== 60S ribosomal protein L11 (LOC100283310), Zea mays ==

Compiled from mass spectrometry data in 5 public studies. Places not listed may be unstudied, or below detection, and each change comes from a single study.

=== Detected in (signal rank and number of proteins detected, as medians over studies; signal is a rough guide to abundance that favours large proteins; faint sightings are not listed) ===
* root | #290 of 1600 (2 studies, 180 to 400)
* leaf | #660 of 1500 (2 studies, 500 to 810)
* root (Zea mays with Herbaspirillum seropedicae) | #650 of 1000 (1 study)

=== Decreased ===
* leaves of popcorn inbred line P2 (high nitrogen use efficiency) at V6 stage; low nitrogen (10% N) vs high nitrogen (100% N): 2.1x (n=3)